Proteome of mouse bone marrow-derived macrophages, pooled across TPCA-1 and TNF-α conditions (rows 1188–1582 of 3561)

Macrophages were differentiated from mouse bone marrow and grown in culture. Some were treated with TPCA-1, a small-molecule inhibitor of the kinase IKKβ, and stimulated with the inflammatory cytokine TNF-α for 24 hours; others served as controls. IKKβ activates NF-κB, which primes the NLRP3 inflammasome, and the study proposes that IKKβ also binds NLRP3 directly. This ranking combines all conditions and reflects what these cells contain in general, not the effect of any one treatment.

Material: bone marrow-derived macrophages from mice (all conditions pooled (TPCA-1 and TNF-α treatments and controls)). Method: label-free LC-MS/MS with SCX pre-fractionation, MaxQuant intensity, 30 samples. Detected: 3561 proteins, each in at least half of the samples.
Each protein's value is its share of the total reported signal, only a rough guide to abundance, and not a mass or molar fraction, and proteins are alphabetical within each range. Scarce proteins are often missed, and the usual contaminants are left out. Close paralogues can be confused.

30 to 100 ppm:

| symbol | accession | name |
| --- | --- | --- |
| Abca1 | P41233 | Phospholipid-transporting ATPase ABCA1 |
| Abcc1 | O35379 | Multidrug resistance-associated protein 1 |
| Abce1 | P61222 | ATP-binding cassette sub-family E member 1 |
| Abcf1 | Q6P542 | ATP-binding cassette sub-family F member 1 |
| Acad8 | Q9D7B6 | Isobutyryl-CoA dehydrogenase, mitochondrial |
| Acbd3 | Q8BMP6 | Golgi resident protein GCP60 |
| Acin1 | Q9JIX8 | Apoptotic chromatin condensation inducer in the nucleus |
| Aco1 | P28271 | Cytoplasmic aconitate hydratase |
| Acot7 | Q91V12 | Cytosolic acyl coenzyme A thioester hydrolase |
| Acox1 | Q9R0H0 | Peroxisomal acyl-coenzyme A oxidase 1 |
| Acox3 | Q9EPL9 | Peroxisomal acyl-coenzyme A oxidase 3 |
| Acp6 | Q8BP40 | Lysophosphatidic acid phosphatase type 6 |
| Acsl5 | Q8JZR0 | Long-chain-fatty-acid--CoA ligase 5 |
| Actl6a | Q9Z2N8 | Actin-like protein 6A |
| Adam17 | Q9Z0F8 | Disintegrin and metalloproteinase domain-containing protein 17 |
| Adss2 | P46664 | Adenylosuccinate synthetase isozyme 2 |
| Ahnak2 | E9PYB0 |  |
| Aimp1 | P31230 | Aminoacyl tRNA synthase complex-interacting multifunctional protein 1 |
| Akr1b8 | P45377 | Aldose reductase-related protein 2 |
| Akr7a2 | Q8CG76 | Aflatoxin B1 aldehyde reductase member 2 |
| Aldh16a1 | Q571I9 | Aldehyde dehydrogenase family 16 member A1 |
| Ano6 | Q6P9J9 | Anoctamin-6 |
| Anxa11 | P97384 | Annexin A11 |
| Ap1g1 | P22892 | AP-1 complex subunit gamma-1 |
| Ap3d1 | O54774 | AP-3 complex subunit delta-1 |
| Ap3s1 | Q9DCR2 | AP-3 complex subunit sigma-1 |
| Apeh | Q8R146 | Acylamino-acid-releasing enzyme |
| Apex1 | P28352 | DNA repair nuclease/redox regulator APEX1 |
| Apool | Q78IK4 | MICOS complex subunit Mic27 |
| Aprt | P08030 | Adenine phosphoribosyltransferase |
| Arap1 | Q4LDD4 | Arf-GAP with Rho-GAP domain, ANK repeat and PH domain-containing protein 1 |
| Arf4 | P61750 | ADP-ribosylation factor 4 |
| Arf6 | P62331 | ADP-ribosylation factor 6 |
| Arhgap25 | Q8BYW1 | Rho GTPase-activating protein 25 |
| Arhgap30 | Q640N3 | Rho GTPase-activating protein 30 |
| Arhgap9 | Q8QZW8 | Rho GTPase activating protein 9 |
| Arl6ip5 | Q8R5J9 | PRA1 family protein 3 |
| Arrb2 | Q91YI4 | Beta-arrestin-2 |
| Arsk | Q9D2L1 | Arylsulfatase K |
| Atad3a | Q925I1 | ATPase family AAA domain-containing protein 3A |
| Atg7 | Q9D906 | Ubiquitin-like modifier-activating enzyme ATG7 |
| Atp13a1 | Q9EPE9 | Endoplasmic reticulum transmembrane helix translocase |
| Atxn2l | Q7TQH0 | Ataxin-2-like protein |
| Aup1 | P70295 | Lipid droplet-regulating VLDL assembly factor AUP1 |
| Banf1 | O54962 | Barrier-to-autointegration factor |
| Baz1b | Q9Z277 | Tyrosine-protein kinase BAZ1B |
| Bclaf1 | Q8K019 | Bcl-2-associated transcription factor 1 |
| Bnip1 | Q6QD59 | Vesicle transport protein SEC20 |
| Bpnt1 | Q9Z0S1 | 3'(2'),5'-bisphosphate nucleotidase 1 |
| Brox | Q8K2Q7 | BRO1 domain-containing protein BROX |
| Bsg | P18572 | Basigin |
| Btk | P35991 | Tyrosine-protein kinase BTK |
| C5ar1 | P30993 | C5a anaphylatoxin chemotactic receptor 1 |
| Cab39 | Q06138 | Calcium-binding protein 39 |
| Camk1 | Q91YS8 | Calcium/calmodulin-dependent protein kinase type 1 |
| Capn1 | O35350 | Calpain-1 catalytic subunit |
| Casp8 | O89110 | Caspase-8 |
| Cbr3 | Q8K354 | Carbonyl reductase [NADPH] 3 |
| Cbr4 | Q91VT4 | 3-oxoacyl-[acyl-carrier-protein] reductase |
| Ccar1 | Q8CH18 | Cell division cycle and apoptosis regulator protein 1 |
| Ccdc47 | Q9D024 | PAT complex subunit CCDC47 |
| Cd5l | Q9QWK4 | CD5 antigen-like |
| Cd9 | P40240 | CD9 antigen |
| Cdk5rap3 | Q99LM2 | CDK5 regulatory subunit-associated protein 3 |
| Cdv3 | Q4VAA2 | Protein CDV3 |
| Chchd4 | Q8VEA4 | Mitochondrial intermembrane space import and assembly protein 40 |
| Chchd6 | Q91VN4 | MICOS complex subunit Mic25 |
| Chd4 | Q6PDQ2 | Chromodomain-helicase-DNA-binding protein 4 |
| Cherp | Q8CGZ0 | Calcium homeostasis endoplasmic reticulum protein |
| Chmp1a | Q921W0 | Charged multivesicular body protein 1a |
| Chmp1b1/Chmp1b2 | Q99LU0 | Charged multivesicular body protein 1B1 |
| Chmp2a | Q9DB34 | Charged multivesicular body protein 2a |
| Chmp3 | Q9CQ10 | Charged multivesicular body protein 3 |
| Cisd1 | Q91WS0 | CDGSH iron-sulfur domain-containing protein 1 |
| Cmc1 | Q9CPZ8 | COX assembly mitochondrial protein homolog |
| Cmpk2 | Q3U5Q7 | UMP-CMP kinase 2, mitochondrial |
| Colgalt1 | Q8K297 | Procollagen galactosyltransferase 1 |
| Commd3 | Q63829 | COMM domain-containing protein 3 |
| Cops2 | P61202 | COP9 signalosome complex subunit 2 |
| Cpd | O89001 | Carboxypeptidase D |
| Cpsf6 | Q6NVF9 | Cleavage and polyadenylation specificity factor subunit 6 |
| Crat | P47934 | Carnitine O-acetyltransferase |
| Csk | P41241 | Tyrosine-protein kinase CSK |
| Csnk2b | P67871 | Casein kinase II subunit beta |
| Csrp1 | P97315 | Cysteine and glycine-rich protein 1 |
| Cst3 | P21460 | Cystatin-C |
| Cstf2 | Q8BIQ5 | Cleavage stimulation factor subunit 2 |
| Cux1 | P53564 | Homeobox protein cut-like 1 |
| Cyb5b | Q9CQX2 | Cytochrome b5 type B |
| Cybb | Q61093 | NADPH oxidase 2 |
| Cyrib | Q921M7 | CYFIP-related Rac1 interactor B |
| Dazap1 | Q9JII5 | DAZ-associated protein 1 |
| Dctn4 | Q8CBY8 | Dynactin subunit 4 |
| Dcxr | Q91X52 | L-xylulose reductase |
| Ddt | O35215 | D-dopachrome decarboxylase |
| Ddx23 | D3Z0M9 | Probable ATP-dependent RNA helicase DDX23 |
| Ddx42 | Q810A7 | ATP-dependent RNA helicase DDX42 |
| Dnm1l | Q8K1M6 | Dynamin-1-like protein |
| Dpy30 | Q99LT0 | Protein dpy-30 homolog |
| Dync1i2 | O88487 | Cytoplasmic dynein 1 intermediate chain 2 |
| Dync1li2 | Q6PDL0 | Cytoplasmic dynein 1 light intermediate chain 2 |
| Dynlrb1 | P62627 | Dynein light chain roadblock-type 1 |
| Dynlt1 | P51807 | Dynein light chain Tctex-type 1 |
| Ebna1bp2 | Q9D903 | Probable rRNA-processing protein EBP2 |
| Eci2 | Q9WUR2 | Enoyl-CoA delta isomerase 2 |
| Ecpas | Q6PDI5 | Proteasome adapter and scaffold protein ECM29 |
| Eif1/Eif1b | P48024 | Eukaryotic translation initiation factor 1 |
| Eif1ax/Eif1a | Q8BMJ3 | Eukaryotic translation initiation factor 1A, X-chromosomal |
| Eif2a | Q8BJW6 | Eukaryotic translation initiation factor 2A |
| Eif4h | Q9WUK2 | Eukaryotic translation initiation factor 4H |
| Eif5 | P59325 | Eukaryotic translation initiation factor 5 |
| Eif6 | O55135 | Eukaryotic translation initiation factor 6 |
| Emc1 | Q8C7X2 | ER membrane protein complex subunit 1 |
| Eml2 | Q7TNG5 | Echinoderm microtubule-associated protein-like 2 |
| Epb41l1 | Q9Z2H5 | Band 4.1-like protein 1 |
| Ephx1 | Q9D379 | Epoxide hydrolase 1 |
| Epn1 | Q80VP1 | Epsin-1 |
| Ergic1 | Q9DC16 | Endoplasmic reticulum-Golgi intermediate compartment protein 1 |
| Erlec1 | Q8VEH8 | Endoplasmic reticulum lectin 1 |
| Evi2b | Q8VD58 | Protein EVI2B |
| Ewsr1 | Q61545 | RNA-binding protein EWS |
| Fam3c | Q91VU0 | Protein FAM3C |
| Fcgr2 | P08101 | Low affinity immunoglobulin gamma Fc region receptor II |
| Fdxr | Q61578 | NADPH:adrenodoxin oxidoreductase, mitochondrial |
| Fen1 | P39749 | Flap endonuclease 1 |
| G3bp2 | P97379 | Ras GTPase-activating protein-binding protein 2 |
| Gaa | P70699 | Lysosomal alpha-glucosidase |
| Gak | Q99KY4 | Cyclin-G-associated kinase |
| Gapvd1 | Q6PAR5 | GTPase-activating protein and VPS9 domain-containing protein 1 |
| Gdpd1 | Q9CRY7 | Lysophospholipase D GDPD1 |
| Get3 | O54984 | ATPase GET3 |
| Gfm1 | Q8K0D5 | Elongation factor G, mitochondrial |
| Glrx3 | Q9CQM9 | Glutaredoxin-3 |
| Gltp | Q9JL62 | Glycolipid transfer protein |
| Gmpr2 | Q99L27 | GMP reductase 2 |
| Gnaq | P21279 | Guanine nucleotide-binding protein G(q) subunit alpha |
| Golga3 | P55937 | Golgin subfamily A member 3 |
| Golga5 | Q9QYE6 | Golgin subfamily A member 5 |
| Gosr2 | O35166 | Golgi SNAP receptor complex member 2 |
| Gpd1l | Q3ULJ0 | Glycerol-3-phosphate dehydrogenase 1-like protein |
| Gsdmd | Q9D8T2 | Gasdermin-D |
| H2-K1 | P01901 | H-2 class I histocompatibility antigen, K-B alpha chain |
| H6pd | Q8CFX1 | GDH/6PGL endoplasmic bifunctional protein |
| Hgs | Q99LI8 | Hepatocyte growth factor-regulated tyrosine kinase substrate |
| Hint2 | Q9D0S9 | Adenosine 5'-monophosphoramidase HINT2 |
| Hmgb1 | P63158 | High mobility group protein B1 |
| Hpcal1 | P62748 | Hippocalcin-like protein 1 |
| Hscb | Q8K3A0 | Iron-sulfur cluster co-chaperone protein HscB |
| Hsd17b11 | Q9EQ06 | Estradiol 17-beta-dehydrogenase 11 |
| Hsph1 | Q61699 | Heat shock protein 105 kDa |
| Ifi207 | D3Z2E7 | Interferon activated gene 207 |
| Ifi211 | P0DOV1 | Interferon-activable protein 211 |
| Ifit1 | Q64282 | Antiviral innate immune response effector IFIT1 |
| Il16 | O54824 | Pro-interleukin-16 |
| Ilk | O55222 | Scaffold protein ILK |
| Impa1 | O55023 | Inositol monophosphatase 1 |
| Iscu | Q9D7P6 | Iron-sulfur cluster assembly enzyme ISCU |
| Ist1 | Q9CX00 | IST1 homolog |
| Itgav | P43406 | Integrin alpha-V |
| Itm2b | O89051 | Integral membrane protein 2B |
| Itpa | Q9D892 | Inosine triphosphate pyrophosphatase |
| Itsn1 | Q9Z0R4 | Intersectin-1 |
| Itsn2 | Q9Z0R6 | Intersectin-2 |
| Jak1 | P52332 | Tyrosine-protein kinase JAK1 |
| Klc1 | O88447 | Kinesin light chain 1 |
| Kpna3 | O35344 | Importin subunit alpha-4 |
| Lactb2 | Q99KR3 | Endoribonuclease LACTB2 |
| Lamtor1 | Q9CQ22 | Ragulator complex protein LAMTOR1 |
| Lap3 | Q9CPY7 | Cytosol aminopeptidase |
| Lcp2 | Q60787 | Lymphocyte cytosolic protein 2 |
| Lilrb4a/Lilrb4b | Q64281 | Leukocyte immunoglobulin-like receptor subfamily B member 4A |
| Lims1 | Q99JW4 | LIM and senescent cell antigen-like-containing domain protein 1 |
| Lman1 | Q9D0F3 | Protein ERGIC-53 |
| Lman2 | Q9DBH5 | Vesicular integral-membrane protein VIP36 |
| Lpcat2 | Q8BYI6 | Lysophosphatidylcholine acyltransferase 2 |
| Lrrfip1 | Q3UZ39 | Leucine-rich repeat flightless-interacting protein 1 |
| Lsm6 | P62313 | U6 snRNA-associated Sm-like protein LSm6 |
| Lsm8 | Q6ZWM4 | U6 snRNA-associated Sm-like protein LSm8 |
| Luc7l2 | Q7TNC4 | Putative RNA-binding protein Luc7-like 2 |
| Lxn | P70202 | Latexin |
| Lypla1 | P97823 | Acyl-protein thioesterase 1 |
| Lyrm4 | Q8K215 | LYR motif-containing protein 4 |
| Magoh | P61327 | Protein mago nashi homolog |
| Man2a1 | P27046 | Alpha-mannosidase 2 |
| Map1s | Q8C052 | Microtubule-associated protein 1S |
| Map2k1 | P31938 | Dual specificity mitogen-activated protein kinase kinase 1 |
| Map7d1 | A2AJI0 | MAP7 domain-containing protein 1 |
| Mapk14 | P47811 | Mitogen-activated protein kinase 14 |
| Mapkapk2 | P49138 | MAP kinase-activated protein kinase 2 |
| Matr3 | Q8K310 | Matrin-3 |
| Mbnl1 | Q9JKP5 | Muscleblind-like protein 1 |
| Mfge8 | P21956 | Lactadherin |
| Mia2 | Q91ZV0 | Melanoma inhibitory activity protein 2 |
| Mif | P34884 | Macrophage migration inhibitory factor |
| Mindy1 | Q76LS9 | Ubiquitin carboxyl-terminal hydrolase MINDY-1 |
| Mix23 | Q8R3Q6 | Protein MIX23 |
| Mpc1 | P63030 | Mitochondrial pyruvate carrier 1 |
| Mpst | Q99J99 | 3-mercaptopyruvate sulfurtransferase |
| Mrpl1 | Q99N96 | Large ribosomal subunit protein uL1m |
| Mrpl41 | Q9CQN7 | Large ribosomal subunit protein mL41 |
| Mrpl46 | Q9EQI8 | Large ribosomal subunit protein mL46 |
| Msra | Q9D6Y7 | Mitochondrial peptide methionine sulfoxide reductase |
| Mtatp8 | P03930 | ATP synthase F(0) complex subunit 8 |
| Myg1 | Q9JK81 | MYG1 exonuclease |
| Myo1b | P46735 | Unconventional myosin-Ib |
| Myo9b | Q9QY06 | Unconventional myosin-IXb |
| Naa15 | Q80UM3 | N-alpha-acetyltransferase 15, NatA auxiliary subunit |
| Nans | Q99J77 | N-acetylneuraminate-9-phosphate synthase |
| Ncf1 | Q09014 | Neutrophil cytosol factor 1 |
| Ndrg1 | Q62433 | Protein NDRG1 |
| Ndufa2 | Q9CQ75 | NADH dehydrogenase [ubiquinone] 1 alpha subcomplex subunit 2 |
| Ndufa5 | Q9CPP6 | NADH dehydrogenase [ubiquinone] 1 alpha subcomplex subunit 5 |
| Ndufa7 | Q9Z1P6 | NADH dehydrogenase [ubiquinone] 1 alpha subcomplex subunit 7 |
| Ndufa9 | Q9DC69 | NADH dehydrogenase [ubiquinone] 1 alpha subcomplex subunit 9, mitochondrial |
| Ndufb3 | Q9CQZ6 | NADH dehydrogenase [ubiquinone] 1 beta subcomplex subunit 3 |
| Ndufs2 | Q91WD5 | NADH dehydrogenase [ubiquinone] iron-sulfur protein 2, mitochondrial |
| Ndufs5 | Q99LY9 | NADH dehydrogenase [ubiquinone] iron-sulfur protein 5 |
| Nfkb1 | P25799 | Nuclear factor NF-kappa-B p105 subunit |
| Nisch | Q80TM9 | Nischarin |
| Nploc4 | P60670 | Nuclear protein localization protein 4 homolog |
| Nptn | P97300 | Neuroplastin |
| Nqo2 | Q9JI75 | Ribosyldihydronicotinamide dehydrogenase [quinone] |
| Nrp1 | P97333 | Neuropilin-1 |
| Nsfl1c | Q9CZ44 | NSFL1 cofactor p47 |
| Nsun2 | Q1HFZ0 | RNA cytosine C(5)-methyltransferase NSUN2 |
| Nup133 | Q8R0G9 | Nuclear pore complex protein Nup133 |
| Nup205 | B9EJ54 | Nucleoporin 205 |
| Nup214 | Q80U93 | Nuclear pore complex protein Nup214 |
| Os9 | Q8K2C7 | Protein OS-9 |
| Pabpn1 | Q8CCS6 | Polyadenylate-binding protein 2 |
| Pacsin2 | Q9WVE8 | Protein kinase C and casein kinase substrate in neurons protein 2 |
| Pcbd2 | Q9CZL5 | Pterin-4-alpha-carbinolamine dehydratase 2 |
| Pcyox1 | Q9CQF9 | Prenylcysteine oxidase 1 |
| Pdlim5 | Q8CI51 | PDZ and LIM domain protein 5 |
| Pdxdc1 | Q99K01 | Pyridoxal-dependent decarboxylase domain-containing protein 1 |
| Pfdn2 | O70591 | Prefoldin subunit 2 |
| Pi4ka | E9Q3L2 | Phosphatidylinositol 4-kinase alpha |
| Pip4p2 | Q9CZX7 | Type 2 phosphatidylinositol 4,5-bisphosphate 4-phosphatase |
| Pirb | P97484 | Paired immunoglobulin-like receptor B |
| Pkn1 | P70268 | Serine/threonine-protein kinase N1 |
| Pkp4 | Q68FH0 | Plakophilin-4 |
| Pla2g15 | Q8VEB4 | Lysosomal phospholipase A and acyltransferase |
| Plaa | P27612 | Phospholipase A-2-activating protein |
| Plbd1 | Q8VCI0 | Phospholipase B-like 1 |
| Plod3 | Q9R0E1 | Multifunctional procollagen lysine hydroxylase and glycosyltransferase LH3 |
| Plrg1 | Q922V4 | Pleiotropic regulator 1 |
| Pnn | O35691 | Pinin |
| Polr2a | P08775 | DNA-directed RNA polymerase II subunit RPB1 |
| Ppa1 | Q9D819 | Inorganic pyrophosphatase |
| Ppp1cb | P62141 | Serine/threonine-protein phosphatase PP1-beta catalytic subunit |
| Ppp1cc | P63087 | Serine/threonine-protein phosphatase PP1-gamma catalytic subunit |
| Ppp1r18 | Q8BQ30 | Phostensin |
| Ppp1r21 | Q3TDD9 | Protein phosphatase 1 regulatory subunit 21 |
| Ppp1r9b | Q6R891 | Neurabin-2 |
| Prep | Q9QUR6 | Prolyl endopeptidase |
| Prpf6 | Q91YR7 | Pre-mRNA-processing factor 6 |
| Prrc2c | Q3TLH4 | Protein PRRC2C |
| Prxl2b | Q9DB60 | Prostamide/prostaglandin F synthase |
| Psma2 | P49722 | Proteasome subunit alpha type-2 |
| Psmb10 | O35955 | Proteasome subunit beta type-10 |
| Psmb5 | O55234 | Proteasome subunit beta type-5 |
| Psmd8 | Q9CX56 | 26S proteasome non-ATPase regulatory subunit 8 |
| Ptprj | Q64455 | Receptor-type tyrosine-protein phosphatase eta |
| Ptrh2 | Q8R2Y8 | Peptidyl-tRNA hydrolase 2, mitochondrial |
| Puf60 | Q3UEB3 | Poly(U)-binding-splicing factor PUF60 |
| Pura | P42669 | Transcriptional activator protein Pur-alpha |
| Purb | O35295 | Transcriptional regulator protein Pur-beta |
| Pycard | Q9EPB4 | Apoptosis-associated speck-like protein containing a CARD |
| Pygb | Q8CI94 | Glycogen phosphorylase, brain form |
| Pyhin1/Ifi214 | Q8BV49 | Pyrin and HIN domain-containing protein 1 |
| Q91V76 | Q91V76 | Ester hydrolase C11orf54 homolog |
| Qars1 | Q8BML9 | Glutamine--tRNA ligase |
| Rab11fip5 | Q8R361 | Rab11 family-interacting protein 5 |
| Rab3d/Rab3c | P35276 | Ras-related protein Rab-3D |
| Rab3gap2 | Q8BMG7 | Rab3 GTPase-activating protein non-catalytic subunit |
| Rab9a | Q9R0M6 | Ras-related protein Rab-9A |
| Rae1 | Q8C570 | mRNA export factor |
| Rap1a | P62835 | Ras-related protein Rap-1A |
| Rap2b | P61226 | Ras-related protein Rap-2b |
| Rasa4 | Q6PFQ7 | Ras GTPase-activating protein 4 |
| Rbm25 | B2RY56 | RNA-binding protein 25 |
| Rcc2 | Q8BK67 | Protein RCC2 |
| Rheb | Q921J2 | GTP-binding protein Rheb |
| Rigi | Q6Q899 | Antiviral innate immune response receptor RIG-I |
| Ripk1 | Q60855 | Receptor-interacting serine/threonine-protein kinase 1 |
| Rnps1 | Q99M28 | RNA-binding protein with serine-rich domain 1 |
| Rps28 | P62858 | Small ribosomal subunit protein eS28 |
| Rraga/Rragb | Q80X95 | Ras-related GTP-binding protein A |
| Rras/Rras2 | P10833 | Ras-related protein R-Ras |
| Rsu1 | Q01730 | Ras suppressor protein 1 |
| Sae1 | Q9R1T2 | SUMO-activating enzyme subunit 1 |
| Sarnp | Q9D1J3 | SAP domain-containing ribonucleoprotein |
| Sec13 | Q9D1M0 | Protein SEC13 homolog |
| Sec63 | Q8VHE0 | Translocation protein SEC63 homolog |
| Serbp1 | Q9CY58 | SERPINE1 mRNA-binding protein 1 |
| Sf1 | Q64213 | Splicing factor 1 |
| Sfxn1 | Q99JR1 | Sideroflexin-1 |
| Sgta | Q8BJU0 | Small glutamine-rich tetratricopeptide repeat-containing protein alpha |
| Sh3bp1 | P55194 | SH3 domain-binding protein 1 |
| Sh3kbp1 | Q8R550 | SH3 domain-containing kinase-binding protein 1 |
| Sh3pxd2b | A2AAY5 | SH3 and PX domain-containing protein 2B |
| Skp1 | Q9WTX5 | S-phase kinase-associated protein 1 |
| Slk | O54988 | STE20-like serine/threonine-protein kinase |
| Smarca4 | Q3TKT4 | SWI/SNF-related matrix-associated actin-dependent regulator of chromatin subfamily A member 4 |
| Smchd1 | Q6P5D8 | Structural maintenance of chromosomes flexible hinge domain-containing protein 1 |
| Smpdl3b | P58242 | Acid sphingomyelinase-like phosphodiesterase 3b |
| Smu1 | Q3UKJ7 | WD40 repeat-containing protein SMU1 |
| Snap29 | Q9ERB0 | Synaptosomal-associated protein 29 |
| Snrnp40 | Q6PE01 | U5 small nuclear ribonucleoprotein 40 kDa protein |
| Snrnp70 | Q62376 | U1 small nuclear ribonucleoprotein 70 kDa |
| Snrpa | Q62189 | U1 small nuclear ribonucleoprotein A |
| Snrpb/Snrpn | P27048 | Small nuclear ribonucleoprotein-associated protein B |
| Snrpb2 | Q9CQI7 | U2 small nuclear ribonucleoprotein B'' |
| Snx9 | Q91VH2 | Sorting nexin-9 |
| Sp100 | O35892 | Nuclear autoantigen Sp-100 |
| Spag9 | Q58A65 | C-Jun-amino-terminal kinase-interacting protein 4 |
| Spcs1 | Q9D958 | Signal peptidase complex subunit 1 |
| Spr | Q91XH5 | Sepiapterin reductase |
| Sptlc1 | O35704 | Serine palmitoyltransferase 1 |
| Srp54 | P14576 | Signal recognition particle subunit SRP54 |
| Srp68 | Q8BMA6 | Signal recognition particle subunit SRP68 |
| Srpra | Q9DBG7 | Signal recognition particle receptor subunit alpha |
| Srsf3 | P84104 | Serine/arginine-rich splicing factor 3 |
| Srsf7 | Q8BL97 | Serine/arginine-rich splicing factor 7 |
| Srxn1 | Q9D975 | Sulfiredoxin-1 |
| Ssr4 | Q62186 | Translocon-associated protein subunit delta |
| Stab1 | Q8R4Y4 | Stabilin-1 |
| Stam2 | O88811 | Signal transducing adapter molecule 2 |
| Stk4 | Q9JI11 | Serine/threonine-protein kinase 4 |
| Stmn1 | P54227 | Stathmin |
| Strn | O55106 | Striatin |
| Sub1 | P11031 | Activated RNA polymerase II transcriptional coactivator p15 |
| Sumo1 | P63166 | Small ubiquitin-related modifier 1 |
| Sun2 | Q8BJS4 | SUN domain-containing protein 2 |
| Supt16h | Q920B9 | FACT complex subunit SPT16 |
| Supt5h | O55201 | Transcription elongation factor SPT5 |
| Syne1 | Q6ZWR6 | Nesprin-1 |
| Sypl1 | O09117 | Synaptophysin-like protein 1 |
| Tacc1 | Q6Y685 | Transforming acidic coiled-coil-containing protein 1 |
| Tap1 | P21958 | Antigen peptide transporter 1 |
| Tars1 | Q9D0R2 | Threonine--tRNA ligase 1, cytoplasmic |
| Tbc1d15 | Q9CXF4 | TBC1 domain family member 15 |
| Tbca | P48428 | Tubulin-specific chaperone A |
| Tbl1xr1 | Q8BHJ5 | F-box-like/WD repeat-containing protein TBL1XR1 |
| Tbxas1 | P36423 | Thromboxane-A synthase |
| Tcea1 | P10711 | Transcription elongation factor A protein 1 |
| Tcerg1 | Q8CGF7 | Transcription elongation regulator 1 |
| Tcof1 | O08784 | Treacle protein |
| Tfam | P40630 | Transcription factor A, mitochondrial |
| Timm10 | P62073 | Mitochondrial import inner membrane translocase subunit Tim10 |
| Timm8a1 | Q9WVA2 | Mitochondrial import inner membrane translocase subunit Tim8 A |
| Tlr7 | P58681 | Toll-like receptor 7 |
| Tm9sf3 | Q9ET30 | Transmembrane 9 superfamily member 3 |
| Tm9sf4 | Q8BH24 | Transmembrane 9 superfamily member 4 |
| Tmed4 | Q8R1V4 | Transmembrane emp24 domain-containing protein 4 |
| Tmed5 | Q9CXE7 | Transmembrane emp24 domain-containing protein 5 |
| Tmem214 | Q8BM55 | Transmembrane protein 214 |
| Tmem43 | Q9DBS1 | Transmembrane protein 43 |
| Tmt1a | Q8C6B0 | Methyltransferase like 7A1 |
| Tmx1 | Q8VBT0 | Thioredoxin-related transmembrane protein 1 |
| Tns3 | Q5SSZ5 | Tensin-3 |
| Tomm20 | Q9DCC8 | Mitochondrial import receptor subunit TOM20 homolog |
| Tomm22 | Q9CPQ3 | Mitochondrial import receptor subunit TOM22 homolog |
| Tomm34 | Q9CYG7 | Mitochondrial import receptor subunit TOM34 |
| Tomm5 | B1AXP6 | Mitochondrial import receptor subunit TOM5 homolog |
| Trappc3 | O55013 | Trafficking protein particle complex subunit 3 |
| Trappc8 | A0A286YCX6 | Trafficking protein particle complex 8 |
| Trim25 | Q61510 | E3 ubiquitin/ISG15 ligase TRIM25 |
| Trip11 | E9Q512 | Thyroid hormone receptor interactor 11 |
| Tsn | Q62348 | Translin |
| U2af2 | P26369 | Splicing factor U2AF 65 kDa subunit |
| U2surp | Q6NV83 | U2 snRNP-associated SURP motif-containing protein |
| Ubap2l | Q80X50 | Ubiquitin-associated protein 2-like |
| Ubr4 | A2AN08 | E3 ubiquitin-protein ligase UBR4 |
| Ubxn4 | A0A0R4J078 | UBX domain-containing protein 4 |
| Uchl5 | Q9WUP7 | Ubiquitin carboxyl-terminal hydrolase isozyme L5 |
| Ufc1 | Q9CR09 | Ubiquitin-fold modifier-conjugating enzyme 1 |
| Ufm1 | P61961 | Ubiquitin-fold modifier 1 |
| Uqcrb | Q9D855 | Cytochrome b-c1 complex subunit 7 |
| Uqcrh | P99028 | Cytochrome b-c1 complex subunit 6, mitochondrial |
| Usp7 | Q6A4J8 | Ubiquitin carboxyl-terminal hydrolase 7 |
| Vamp3 | P63024 | Vesicle-associated membrane protein 3 |
| Vma22 | Q8VE99 | Vacuolar ATPase assembly protein VMA22 |
| Vps11 | Q91W86 | Vacuolar protein sorting-associated protein 11 homolog |
| Vps13c | Q8BX70 | Intermembrane lipid transfer protein VPS13C |
| Vps33a | Q9D2N9 | Vacuolar protein sorting-associated protein 33A |
| Vta1 | Q9CR26 | Vacuolar protein sorting-associated protein VTA1 homolog |
| Was | P70315 | Actin nucleation-promoting factor WAS |
| Wdr12 | Q9JJA4 | Ribosome biogenesis protein WDR12 |
| Wipf1 | Q8K1I7 | WAS/WASL-interacting protein family member 1 |
| Wnk1 | P83741 | Serine/threonine-protein kinase WNK1 |
| Xpo1 | Q6P5F9 | Exportin-1 |
| Zfr | O88532 | Zinc finger RNA-binding protein |
| Zpr1 | Q62384 | Zinc finger protein ZPR1 |
| Zyx | Q62523 | Zyxin |